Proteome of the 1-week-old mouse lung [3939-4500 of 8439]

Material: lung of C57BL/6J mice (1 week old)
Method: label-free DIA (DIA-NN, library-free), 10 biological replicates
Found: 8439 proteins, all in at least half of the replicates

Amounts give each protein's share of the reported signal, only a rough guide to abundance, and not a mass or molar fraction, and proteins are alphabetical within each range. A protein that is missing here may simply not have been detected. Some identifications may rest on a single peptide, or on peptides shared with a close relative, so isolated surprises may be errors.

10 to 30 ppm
gene name,protein
Aaas,Aladin
Aamdc,Mth938 domain-containing protein
Aamp,Angio-associated migratory protein
Abcb10,"ATP-binding cassette sub-family B member 10, mitochondrial"
Abcb7,"Iron-sulfur clusters transporter ABCB7, mitochondrial"
Abcd1,ATP-binding cassette sub-family D member 1
Abcf3,ATP-binding cassette sub-family F member 3
Abcg2,Broad substrate specificity ATP-binding cassette transporter ABCG2
Abr,Active breakpoint cluster region-related protein
Acsf3,"Malonate--CoA ligase ACSF3, mitochondrial"
Agpat2,1-acyl-sn-glycerol-3-phosphate acyltransferase beta
Ahr,Aryl hydrocarbon receptor
Aif1l,Allograft inflammatory factor 1-like
Aifm2,Ferroptosis suppressor protein 1
Akap9,A-kinase anchor protein 9
Akt2,RAC-beta serine/threonine-protein kinase
Aldh1a2,Retinal dehydrogenase 2
Alg10b,"Dol-P-Glc:Glc(2)Man(9)GlcNAc(2)-PP-Dol alpha-1,2-glucosyltransferase"
Alox12,Polyunsaturated fatty acid lipoxygenase ALOX12
Ampd3,AMP deaminase 3
Ankhd1,Ankyrin repeat and KH domain-containing 1
Ankmy2,Ankyrin repeat and MYND domain-containing protein 2
Ankrd44,Serine/threonine-protein phosphatase 6 regulatory ankyrin repeat subunit B
Antxr1,Anthrax toxin receptor 1
Aox3,Aldehyde oxidase 3
Apaf1,Apoptotic protease-activating factor 1
Aplp2,Amyloid beta precursor like protein 2
Apob,Apolipoprotein B-100
Arhgap27,Rho GTPase-activating protein 27
Arhgap31,Rho GTPase-activating protein 31
Arhgap35,Rho GTPase-activating protein 35
Arhgap39,Rho GTPase-activating protein 39
Arhgap42,Rho GTPase-activating protein 42
Arhgef16,Rho guanine nucleotide exchange factor 16
Arih2,E3 ubiquitin-protein ligase ARIH2
Asap1,"Arf-GAP with SH3 domain, ANK repeat and PH domain-containing protein 1"
Asf1a,Histone chaperone ASF1A
Asns,Asparagine synthetase [glutamine-hydrolyzing]
Aspdh,Aspartate dehydrogenase domain-containing protein
Asrgl1,Isoaspartyl peptidase/L-asparaginase
Atg5,Autophagy protein 5
Atl2,Atlastin-2
Aup1,Lipid droplet-regulating VLDL assembly factor AUP1
B3gnt6,"Acetylgalactosaminyl-O-glycosyl-glycoprotein beta-1,3-N-acetylglucosaminyltransferase"
Bad,Bcl2-associated agonist of cell death
Bag2,BAG family molecular chaperone regulator 2
Baz1a,Bromodomain adjacent to zinc finger domain protein 1A
Bccip,BRCA2 and CDKN1A-interacting protein
Bcl2l1,Bcl-2-like protein 1
Bet1,BET1 homolog
Bloc1s2,Biogenesis of lysosome-related organelles complex 1 subunit 2
Bop1,Ribosome biogenesis protein BOP1
Brix1,Ribosome biogenesis protein BRX1 homolog
Bst2,Bone marrow stromal antigen 2
C2cd3,C2 domain-containing protein 3
Capn6,Calpain-6
Card19,Caspase recruitment domain-containing protein 19
Cc2d1b,Coiled-coil and C2 domain-containing protein 1B
Ccdc90b,"Coiled-coil domain-containing protein 90B, mitochondrial"
Ccdc93,Coiled-coil domain-containing protein 93
Ccnk,Cyclin-K
Cd68,Macrosialin
Cdh13,Cadherin-13
Cdh2,Cadherin-2
Cdkn1c,Cyclin-dependent kinase inhibitor 1C
Cdkn2aipnl,CDKN2AIP N-terminal-like protein
Ceacam1,Cell adhesion molecule CEACAM1
Cenpa,Histone H3-like centromeric protein A
Chrne,Acetylcholine receptor subunit epsilon
Cisd3,"CDGSH iron-sulfur domain-containing protein 3, mitochondrial"
Clcn4,H(+)/Cl(-) exchange transporter 4
Clcn5,H(+)/Cl(-) exchange transporter 5
Clec2d,C-type lectin domain family 2 member D
Clp1,Polyribonucleotide 5'-hydroxyl-kinase Clp1
Clpx,"ATP-dependent clpX-like chaperone, mitochondrial"
Cluh,Clustered mitochondria protein homolog
Cmtm6,CKLF-like MARVEL transmembrane domain-containing protein 6
Cnot10,CCR4-NOT transcription complex subunit 10
Cnot6l,CCR4-NOT transcription complex subunit 6-like
Cntn1,Contactin-1
Cntn6,Contactin-6
Cntnap2,Contactin-associated protein-like 2
Coa6,Cytochrome c oxidase assembly factor 6 homolog
Cog1,Conserved oligomeric Golgi complex subunit 1
Col16a1,Collagen alpha-1(XVI) chain
Col5a2,Collagen alpha-2(V) chain
Commd10,COMM domain-containing protein 10
Commd4,COMM domain-containing protein 4
Comtd1,Catechol O-methyltransferase domain-containing protein 1
Cops7b,COP9 signalosome complex subunit 7b
Coq6,"Ubiquinone biosynthesis monooxygenase COQ6, mitochondrial"
Cpsf4,Cleavage and polyadenylation specificity factor subunit 4
Cpt1b,"Carnitine O-palmitoyltransferase 1, muscle isoform"
Cracd,Capping protein-inhibiting regulator of actin dynamics
Crlf3,Cytokine receptor-like factor 3
Cryzl1,Quinone oxidoreductase-like protein 1
Ctr9,RNA polymerase-associated protein CTR9 homolog
Cul4b,Cullin-4B
Cul7,Cullin-7
Cwf19l1,CWF19-like protein 1
Cyp2b10,Cytochrome P450 2B10
Daam2,Disheveled-associated activator of morphogenesis 2
Dach1,Dachshund homolog 1
Dbr1,Lariat debranching enzyme
Ddc,Aromatic-L-amino-acid decarboxylase
Ddx47,Probable ATP-dependent RNA helicase DDX47
Ddx50,ATP-dependent RNA helicase DDX50
Degs1,Sphingolipid delta(4)-desaturase DES1
Dhcr7,7-dehydrocholesterol reductase
Dhx36,ATP-dependent DNA/RNA helicase DHX36
Diablo,Diablo IAP-binding mitochondrial protein
Dido1,Death-inducer obliterator 1
Dipk2a,Divergent protein kinase domain 2A
Dmxl1,DmX-like protein 1
Dnajc25,DnaJ homolog subfamily C member 25
Dnmbp,Dynamin-binding protein
Dop1b,Protein DOP1B
Dpp6,A-type potassium channel modulatory protein DPP6
Dsg2,Desmoglein-2
Dtd2,D-aminoacyl-tRNA deacylase 2
Dtx3l,E3 ubiquitin-protein ligase DTX3L
Dus3l,tRNA-dihydrouridine(47) synthase [NAD(P)(+)]-like
Ebna1bp2,Probable rRNA-processing protein EBP2
Ecm1,Extracellular matrix protein 1
Edc3,Enhancer of mRNA-decapping protein 3
Ehbp1l1,EH domain-binding protein 1-like protein 1
Eif2b1,Translation initiation factor eIF2B subunit alpha
Eipr1,EARP and GARP complex-interacting protein 1
Elac2,Zinc phosphodiesterase ELAC protein 2
Enpp1,Ectonucleotide pyrophosphatase/phosphodiesterase family member 1
Epb41l1,Band 4.1-like protein 1
Epb42,Protein 4.2
Epm2aip1,EPM2A-interacting protein 1
Erg,Transcriptional regulator ERG
Exoc6b,Exocyst complex component 6B
Exosc10,Exosome complex component 10
Exosc4,Exosome complex component RRP41
Exosc6,Exosome complex component MTR3
F3,Tissue factor
Fads3,Fatty acid desaturase 3
Fahd2a,"Oxaloacetate tautomerase Fahd2a, mitochondrial"
Fam162b,Protein FAM162B
Fam241a,Uncharacterized protein FAM241A
Fam32a,Protein FAM32A
Fam50a,Protein FAM50A
Fam91a1,Protein FAM91A1
Fbxo30,F-box only protein 30
Fcer1g,High affinity immunoglobulin epsilon receptor subunit gamma
Fcsk,L-fucose kinase
Fdxr,"NADPH:adrenodoxin oxidoreductase, mitochondrial"
Fetub,Fetuin-B
Fez2,Fasciculation and elongation protein zeta-2
Fgd5,"FYVE, RhoGEF and PH domain-containing protein 5"
Fgfr2,Fibroblast growth factor receptor 2
Flvcr2,Choline/ethanolamine transporter FLVCR2
Fmo5,Flavin-containing monooxygenase 5
Fyco1,FYVE and coiled-coil domain-containing protein 1
Fzd1,Frizzled-1
Gabpb1,GA-binding protein subunit beta-1
Gbp2,Guanylate-binding protein 2
Gfra2,GDNF family receptor alpha-2
Ggps1,Geranylgeranyl pyrophosphate synthase
Gigyf2,GRB10-interacting GYF protein 2
Gipc2,PDZ domain-containing protein GIPC2
Gja1,Gap junction alpha-1 protein
Gk,Glycerol kinase
Gna14,Guanine nucleotide-binding protein subunit alpha-14
Gne,Bifunctional UDP-N-acetylglucosamine 2-epimerase/N-acetylmannosamine kinase
Gnpat,Dihydroxyacetone phosphate acyltransferase
Golga7,Golgin subfamily A member 7
Golim4,Golgi integral membrane protein 4
Golph3l,Golgi phosphoprotein 3-like
Gorasp1,Golgi reassembly-stacking protein 1
Gosr2,Golgi SNAP receptor complex member 2
Gpihbp1,Glycosylphosphatidylinositol-anchored high density lipoprotein-binding protein 1
Gsk3a,Glycogen synthase kinase-3 alpha
Gtf2e2,General transcription factor IIE subunit 2
Gtf2f1,General transcription factor IIF subunit 1
Gtf3c5,General transcription factor 3C polypeptide 5
Hars2,"Histidine--tRNA ligase, mitochondrial"
Hectd3,E3 ubiquitin-protein ligase HECTD3
Hif1an,Hypoxia-inducible factor 1-alpha inhibitor
Hk2,Hexokinase-2
Hnmt,Histamine N-methyltransferase
Hook2,Protein Hook homolog 2
Hsdl1,Inactive hydroxysteroid dehydrogenase-like protein 1
Hypk,Huntingtin-interacting protein K
Iap,IgE-binding protein
Ifngr1,Interferon gamma receptor 1
Igfbp2,Insulin-like growth factor-binding protein 2
Igkv3-7,Immunoglobulin kappa variable 3-7
Igkv6-13,Immunoglobulin kappa variable 6-13
Igkv8-30,Immunoglobulin kappa chain variable 8-30
Ikzf3,Zinc finger protein Aiolos
Il16,Pro-interleukin-16
Impa2,Inositol monophosphatase 2
Inpp1,Inositol polyphosphate 1-phosphatase
IntS13,Integrator complex subunit 13
Ints5,Integrator complex subunit 5
Iqgap2,Ras GTPase-activating-like protein IQGAP2
Irf2bp1,Interferon regulatory factor 2-binding protein 1
Irgm1,Immunity-related GTPase family M protein 1
Iscu,Iron-sulfur cluster assembly enzyme ISCU
Itgam,Integrin alpha-M
Itih5,Inter-alpha-trypsin inhibitor heavy chain H5
Itpkb,Kinase
Ivns1abp,Influenza virus NS1A-binding protein homolog
Jmjd6,Bifunctional arginine demethylase and lysyl-hydroxylase JMJD6
Kct2,Keratinocyte-associated transmembrane protein 2
Kdelr3,ER lumen protein-retaining receptor 3
Kdr,Vascular endothelial growth factor receptor 2
Kgd4,Alpha-ketoglutarate dehydrogenase component 4
Kif22,Kinesin-like protein KIF22
Kif3b,Kinesin-like protein KIF3B
Klhl26,Kelch-like protein 26
Kpna1,Importin subunit alpha-5
Krt15,"Keratin, type I cytoskeletal 15"
Krt33a,"Keratin, type I cuticular Ha3-I"
Krt78,Keratin 78
Lactb,"Serine beta-lactamase-like protein LACTB, mitochondrial"
Larp4,La-related protein 4
Lig3,DNA ligase 3
Lmod1,Leiomodin-1
Lnpk,Endoplasmic reticulum junction formation protein lunapark
Lrp2,Low-density lipoprotein receptor-related protein 2
Lrrc20,Leucine-rich repeat-containing protein 20
Lrrc8c,Volume-regulated anion channel subunit LRRC8C
Lrrfip2,Leucine-rich repeat flightless-interacting protein 2
Luc7l,Putative RNA-binding protein Luc7-like 1
Lyar,Cell growth-regulating nucleolar protein
Maea,E3 ubiquitin-protein transferase MAEA
Magi1,"Membrane-associated guanylate kinase, WW and PDZ domain-containing protein 1"
Manba,Beta-mannosidase
Mansc4,MANSC domain-containing protein 4
Map4k5,Mitogen-activated protein kinase kinase kinase kinase 5
Marchf5,E3 ubiquitin-protein ligase MARCHF5
Mast1,Microtubule-associated serine/threonine-protein kinase 1
Max,Protein max
Mbd2,Methyl-CpG-binding domain protein 2
Mdc1,Mediator of DNA damage checkpoint protein 1
Meaf6,Chromatin modification-related protein MEAF6
Mettl3,N(6)-adenosine-methyltransferase catalytic subunit METTL3
Mfap5,Microfibrillar-associated protein 5
Mindy1,Ubiquitin carboxyl-terminal hydrolase MINDY-1
Mms19,MMS19 nucleotide excision repair protein homolog
Morf4l1,Mortality factor 4-like protein 1
Mpp2,MAGUK p55 subfamily member 2
Mrfap1,MORF4 family-associated protein 1
Mrpl17,Large ribosomal subunit protein bL17m
Mrpl28,Large ribosomal subunit protein bL28m
Mrpl37,Large ribosomal subunit protein mL37
Mrpl38,Large ribosomal subunit protein mL38
Mrpl4,Large ribosomal subunit protein uL4m
Mrpl43,Large ribosomal subunit protein mL43
Mrpl45,Large ribosomal subunit protein mL45
Mrps18a,Large ribosomal subunit protein mL66
Mrps28,Small ribosomal subunit protein bS1m
Mrps34,Small ribosomal subunit protein mS34
Mrps5,Small ribosomal subunit protein uS5m
Mrps9,Small ribosomal subunit protein uS9m
Mrrf,"Ribosome-recycling factor, mitochondrial"
Mrtfb,Myocardin-related transcription factor B
Msmo1,Methylsterol monooxygenase 1
Mta3,Metastasis-associated protein MTA3
Mtfr1l,Mitochondrial fission regulator 1-like
Mtmr3,"Phosphatidylinositol-3,5-bisphosphate 3-phosphatase MTMR3"
Mtnd5,NADH-ubiquinone oxidoreductase chain 5
Mustn1,Musculoskeletal embryonic nuclear protein 1
Mvk,Mevalonate kinase
Myo5a,Unconventional myosin-Va
Naa30,N-alpha-acetyltransferase 30
Naa35,"N-alpha-acetyltransferase 35, NatC auxiliary subunit"
Naaa,N-acylethanolamine-hydrolyzing acid amidase
Nabp2,SOSS complex subunit B1
Nacc1,Nucleus accumbens-associated protein 1
Nadk2,"NAD kinase 2, mitochondrial"
Nat10,RNA cytidine acetyltransferase
Nbas,Neuroblastoma-amplified sequence
Nbr1,Next to BRCA1 gene 1 protein
Ncapg,"Non-SMC condensin I complex, subunit G"
Ncbp3,Nuclear cap-binding protein subunit 3
Ncor1,Nuclear receptor corepressor 1
Ndrg1,Protein NDRG1
Ndufa1,NADH dehydrogenase [ubiquinone] 1 alpha subcomplex subunit 1
Ndufaf1,"Complex I intermediate-associated protein 30, mitochondrial"
Nelfa,Negative elongation factor A
Nfic,Nuclear factor 1 C-type
Ngly1,Peptide-N(4)-(N-acetyl-beta-glucosaminyl)asparagine amidase
Nip7,60S ribosome subunit biogenesis protein NIP7 homolog
Nlrx1,NLR family member X1
Nol9,Polynucleotide 5'-hydroxyl-kinase NOL9
Nova2,RNA-binding protein Nova-2
Npr3,Atrial natriuretic peptide receptor 3
Nqo1,NAD(P)H dehydrogenase [quinone] 1
Nr2c2,Nuclear receptor subfamily 2 group C member 2
Nubp1,Cytosolic Fe-S cluster assembly factor NUBP1
Nudt19,Acyl-coenzyme A diphosphatase NUDT19
Nufip2,FMR1-interacting protein NUFIP2
Nup43,Nucleoporin Nup43
Obsl1,Obscurin-like protein 1
Ocrl,Inositol polyphosphate 5-phosphatase OCRL
Odr4,Protein odr-4 homolog
Ogdhl,Oxoglutarate dehydrogenase (succinyl-transferring)
Opa3,Optic atrophy 3 protein homolog
Os9,Protein OS-9
Osbpl2,Oxysterol-binding protein-related protein 2
Otud4,OTU domain-containing protein 4
Oxr1,Oxidation resistance protein 1
P3h3,Prolyl 3-hydroxylase 3
Pacsin3,Protein kinase C and casein kinase II substrate protein 3
Pafah2,"Platelet-activating factor acetylhydrolase 2, cytoplasmic"
Pcbp3,Poly(rC)-binding protein 3
Pcdhgc3,Protocadherin gamma C3
Pcnt,Pericentrin
Pde6d,"Retinal rod rhodopsin-sensitive cGMP 3',5'-cyclic phosphodiesterase subunit delta"
Pdlim4,PDZ and LIM domain protein 4
Pdxk,Pyridoxal kinase
Pes1,Pescadillo homolog
Pex11b,Peroxisomal membrane protein 11B
Pgap1,GPI inositol-deacylase
Pgpep1,Pyroglutamyl-peptidase 1
Phactr4,Phosphatase and actin regulator 4
Phax,Phosphorylated adapter RNA export protein
Phip,PH-interacting protein
Phlda3,Pleckstrin homology-like domain family A member 3
Pi4ka,Phosphatidylinositol 4-kinase alpha
Pigt,GPI-anchor transamidase component PIGT
Pik3c2a,Phosphatidylinositol 4-phosphate 3-kinase C2 domain-containing subunit alpha
Pik3c3,Phosphatidylinositol 3-kinase catalytic subunit type 3
Pik3ca,"Phosphatidylinositol 4,5-bisphosphate 3-kinase catalytic subunit alpha isoform"
Pin1rt1,Peptidyl-prolyl cis-trans isomerase
Pip4p1,"Type 1 phosphatidylinositol 4,5-bisphosphate 4-phosphatase"
Pitpnc1,Cytoplasmic phosphatidylinositol transfer protein 1
Pklr,Pyruvate kinase PKLR
Pla2g15,Lysosomal phospholipase A and acyltransferase
Plcg2,"1-phosphatidylinositol 4,5-bisphosphate phosphodiesterase gamma-2"
Plin4,Perilipin-4
Plod2,"Procollagen-lysine,2-oxoglutarate 5-dioxygenase 2"
Pnpt1,"Polyribonucleotide nucleotidyltransferase 1, mitochondrial"
Podn,Podocan
Pogz,Pogo transposable element with ZNF domain
Pold1,DNA polymerase delta catalytic subunit
Pole3,DNA polymerase epsilon subunit 3
Polr2d,DNA-directed RNA polymerase II subunit RPB4
Polr2l,"DNA-directed RNA polymerases I, II, and III subunit RPABC5"
Pop1,"Processing of 1, ribonuclease P/MRP family, (S. cerevisiae)"
Ppcs,Phosphopantothenate--cysteine ligase
Ppil3,Peptidyl-prolyl cis-trans isomerase-like 3
Ppwd1,Peptidylprolyl isomerase domain and WD repeat-containing protein 1
Prcc,Papillary Renal Cell carcinoma (Translocation-associated)
Prkab1,5'-AMP-activated protein kinase subunit beta-1
Prp4k,Serine/threonine-protein kinase PRP4 homolog
Prpsap2,Phosphoribosyl pyrophosphate synthase-associated protein 2
Psme3ip1,PSME3-interacting protein
Psph,Phosphoserine phosphatase
Ptar1,Protein prenyltransferase alpha subunit repeat-containing 1
Ptcd3,Small ribosomal subunit protein mS39
Ptdss2,Phosphatidylserine synthase 2
Ptpn12,Tyrosine-protein phosphatase non-receptor type 12
Ptpn2,Tyrosine-protein phosphatase non-receptor type 2
Ptprk,Receptor-type tyrosine-protein phosphatase kappa
Ptrh2,"Peptidyl-tRNA hydrolase 2, mitochondrial"
Pts,6-pyruvoyl tetrahydrobiopterin synthase
Pum2,Pumilio homolog 2
Q9D7E4,UPF0449 protein C19orf25 homolog
Rab3gap1,Rab3 GTPase-activating protein catalytic subunit
Rab6b,Ras-related protein Rab-6B
Rabggtb,Geranylgeranyl transferase type-2 subunit beta
Ramp2,Receptor activity-modifying protein 2
Ranbp10,Ran-binding protein 10
Ranbp9,Ran-binding protein 9
Rap2b,Ras-related protein Rap-2b
Rarres2,Retinoic acid receptor responder protein 2
Rassf2,Ras association domain-containing protein 2
Rbbp5,Retinoblastoma-binding protein 5
Rbm27,RNA-binding protein 27
Rbm5,RNA-binding protein 5
Rbm7,RNA-binding protein 7
Rbpj,Recombining binding protein suppressor of hairless
Rcbtb1,RCC1 and BTB domain-containing protein 1
Rdh10,Retinol dehydrogenase 10
Reep3,Receptor expression-enhancing protein 3
Reep6,Receptor expression-enhancing protein 6
Retnlg,Resistin-like gamma
Retreg3,Reticulophagy regulator 3
Rgcc,Regulator of cell cycle RGCC
Rgs10,Regulator of G-protein signaling 10
Rhot2,Mitochondrial Rho GTPase 2
Ric8a,Chaperone Ric-8A
Rin3,Ras and Rab interactor 3
Ripk3,Receptor-interacting serine/threonine-protein kinase 3
Rmdn2,Regulator of microtubule dynamics protein 2
Rmdn3,Regulator of microtubule dynamics protein 3
Rnasek,Ribonuclease kappa
Rnf14,E3 ubiquitin-protein ligase RNF14
Robo2,Roundabout homolog 2
Rpap3,RNA polymerase II-associated protein 3
Rpf2,Ribosome production factor 2 homolog
Rpl32-ps,Putative large ribosomal subunit protein eL32'
Rps6ka4,Ribosomal protein S6 kinase alpha-4
Rsrc2,Arginine/serine-rich coiled-coil protein 2
Rxra,Retinoic acid receptor RXR-alpha
S100a14,Protein S100-A14
S1pr1,Sphingosine 1-phosphate receptor 1
Sap130,Histone deacetylase complex subunit SAP130
Sap30l,Histone deacetylase complex subunit SAP30L
Saraf,Store-operated calcium entry-associated regulatory factor
Sash1,SAM and SH3 domain-containing protein 1
Scaf11,SR-related CTD-associated factor 11
Scamp2,Secretory carrier-associated membrane protein 2
Scarb1,Scavenger receptor class B member 1
Scarf2,Scavenger receptor class F member 2
Sco1,"Protein SCO1 homolog, mitochondrial"
Scrn3,Secernin-3
Sdf2,Stromal cell-derived factor 2
Sdr39u1,Epimerase family protein SDR39U1
Sec14l4,SEC14-like protein 4
Sel1l,Protein sel-1 homolog 1
Sema7a,Semaphorin-7A
Senp3,Sentrin-specific protease 3
Septin6,Septin-6
Serhl,Serine hydrolase-like protein
Serpina3m,Serine protease inhibitor A3M
Sfxn2,Sideroflexin-2
Sgcb,Beta-sarcoglycan
Sgcd,Delta-sarcoglycan
Sh3bp4,SH3 domain-binding protein 4
Sh3pxd2a,SH3 and PX domain-containing protein 2A
Shroom2,Protein Shroom2
Sidt2,SID1 transmembrane family member 2
Skic3,Superkiller complex protein 3
Slc11a2,Natural resistance-associated macrophage protein 2
Slc12a7,Solute carrier family 12 member 7
Slc12a9,Solute carrier family 12 member 9
Slc14a1,Urea transporter 1
Slc25a16,Solute carrier family 25 member 16
Slc27a1,Long-chain fatty acid transport protein 1
Slc30a1,Proton-coupled zinc antiporter SLC30A1
Slc39a7,Zinc transporter SLC39A7
Slc43a3,Equilibrative nucleobase transporter 1
Slc8a1,Sodium/calcium exchanger 1
Slc9a6,Sodium/hydrogen exchanger 6
Smad1,Mothers against decapentaplegic homolog 1
Smad3,Mothers against decapentaplegic homolog 3
Smndc1,Survival of motor neuron-related-splicing factor 30
Smpd4,Sphingomyelin phosphodiesterase 4
Sntb1,Beta-1-syntrophin
Snx7,Sorting nexin-7
Sp1,Transcription factor Sp1
Specc1,Cytospin-B
Specc1l,Cytospin-A
Spg21,Maspardin
Spin1,Spindlin-1
Sqstm1,Sequestosome-1
Srek1,Splicing regulatory glutamine/lysine-rich protein 1
Srgap2,SLIT-ROBO Rho GTPase-activating protein 2
Stard5,StAR-related lipid transfer protein 5
Stau1,Double-stranded RNA-binding protein Staufen homolog 1
Steap3,Metalloreductase STEAP3
Stk25,Serine/threonine-protein kinase 25
Ston1,Stonin-1
Stx16,Syntaxin-16
Stx17,Syntaxin-17
Stx3,Syntaxin-3
Stxbp6,Syntaxin-binding protein 6
Syk,Tyrosine-protein kinase SYK
Synj1,Synaptojanin-1
Tagln3,Transgelin-3
Tamm41,"Phosphatidate cytidylyltransferase, mitochondrial"
Tanc2,Protein TANC2
Tango2,Transport and Golgi organization 2 homolog
Tap1,Antigen peptide transporter 1
Tars3,"Threonine--tRNA ligase 2, cytoplasmic"
Tatdn1,Deoxyribonuclease TATDN1
Tbc1d13,TBC1 domain family member 13
Tbc1d2b,TBC1 domain family member 2B
Tbc1d9b,TBC1 domain family member 9B
Tbp,TATA-box-binding protein
Tbx2,T-box transcription factor TBX2
Tcaf2,TRPM8 channel-associated factor 2
Tecpr1,Tectonin beta-propeller repeat-containing protein 1
Tfcp2,Alpha-globin transcription factor CP2
Tgm1,Protein-glutamine gamma-glutamyltransferase K
Tgoln1,Trans-Golgi network integral membrane protein 1
Thnsl2,Threonine synthase-like 2
Thoc7,THO complex subunit 7 homolog
Thumpd3,tRNA (guanine(6)-N(2))-methyltransferase THUMP3
Timm17b,Mitochondrial import inner membrane translocase subunit Tim17-B
Timm23,Mitochondrial import inner membrane translocase subunit Tim23
Tle5,TLE family member 5
Tmbim1,Protein lifeguard 3
Tmc4,Voltage-gated chloride channel TMC4
Tmem115,Transmembrane protein 115
Tmem205,Transmembrane protein 205
Tmem230,Transmembrane protein 230
Tmem65,Transmembrane protein 65
Tmf1,TATA element modulatory factor
Tmx2,Thioredoxin-related transmembrane protein 2
Toe1,Target of EGR1 protein 1
Top2a,DNA topoisomerase 2-alpha
Top3b,DNA topoisomerase 3-beta-1
Tpk1,Thiamine pyrophosphokinase 1
Trappc8,Trafficking protein particle complex 8
Trav7-5,T cell receptor alpha variable 7-5
Treml1,Trem-like transcript 1 protein
Trim41,E3 ubiquitin-protein ligase TRIM41
Trim46,Tripartite motif-containing protein 46
Trp53i11,Tumor protein p53-inducible protein 11
Trrap,Transformation/transcription domain-associated protein
Tsen34,tRNA-splicing endonuclease subunit Sen34
Tspan14,Tetraspanin-14
Tspan31,Tetraspanin-31
Tssc4,U5 small nuclear ribonucleoprotein TSSC4
Txnip,Thioredoxin-interacting protein
Txnl4a,Thioredoxin-like protein 4A
Txnrd2,"Thioredoxin reductase 2, mitochondrial"
Ube2g1,Ubiquitin-conjugating enzyme E2 G1
Ube4a,Ubiquitin conjugation factor E4 A
Ubp1,Upstream-binding protein 1
Ubxn4,UBX domain-containing protein 4
Ubxn6,UBX domain-containing protein 6
Uck1,Uridine-cytidine kinase 1
Ufsp2,Ufm1-specific protease 2
Uqcr11,Cytochrome b-c1 complex subunit 10
Usf2,Upstream stimulatory factor 2
Usp24,Ubiquitin carboxyl-terminal hydrolase 24
Usp46,Ubiquitin carboxyl-terminal hydrolase 46
Utp20,Small subunit processome component 20 homolog
Vac14,Protein VAC14 homolog
Vcpip1,Deubiquitinating protein VCPIP1
Vldlr,Very low-density lipoprotein receptor
Vps11,Vacuolar protein sorting-associated protein 11 homolog
Vps26c,Vacuolar protein sorting-associated protein 26C
Vps33a,Vacuolar protein sorting-associated protein 33A
Vps33b,Vacuolar protein sorting-associated protein 33B
Vps35l,VPS35 endosomal protein-sorting factor-like
Vps52,Vacuolar protein sorting-associated protein 52 homolog
Vps53,Vacuolar protein sorting-associated protein 53 homolog
Vtn,Vitronectin
Wapl,Wings apart-like protein homolog
Washc3,WASH complex subunit 3
Wdr11,WD repeat-containing protein 11
Wdr45b,WD repeat domain phosphoinositide-interacting protein 3
Wdr48,WD repeat-containing protein 48
Wdr6,tRNA (34-2'-O)-methyltransferase regulator WDR6
Wiz,Protein Wiz
Xab2,Pre-mRNA-splicing factor SYF1
Xrcc6,X-ray repair cross-complementing protein 6
Yipf3,Protein YIPF3
Yme1l1,ATP-dependent zinc metalloprotease YME1L1
Zc2hc1a,Zinc finger C2HC domain-containing protein 1A
Zc3h14,Zinc finger CCCH domain-containing protein 14
Zc3h18,Zinc finger CCCH domain-containing protein 18
Zc3hav1l,Zinc finger CCCH-type antiviral protein 1-like
Zfpl1,Zinc finger protein-like 1
Zkscan1,Zinc finger protein with KRAB and SCAN domains 1
Zmiz1,Zinc finger MIZ domain-containing protein 1
Zmynd8,"Zinc finger, MYND-type-containing 8"
Znf638,Zinc finger protein 638
Znf740,Zinc finger protein 740
Znrd2,Protein ZNRD2
Zw10,Centromere/kinetochore protein zw10 homolog